**CG12815, Uncharacterized protein, isoform E in Drosophila melanogaster**

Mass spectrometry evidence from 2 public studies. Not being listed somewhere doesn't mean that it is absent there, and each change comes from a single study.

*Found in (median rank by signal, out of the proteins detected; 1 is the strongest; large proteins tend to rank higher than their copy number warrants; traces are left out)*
larva  rank 2800 of 5000 (1 study)
prepupa  rank 4300 of 6900 (1 study)

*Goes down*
salm knockdown vs wild type [indirect flight muscles of adult Drosophila melanogaster]: 1.9-fold (n=2)

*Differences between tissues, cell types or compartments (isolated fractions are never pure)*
jump muscle vs flight muscle [Drosophila melanogaster]: 1.7-fold higher (n=2)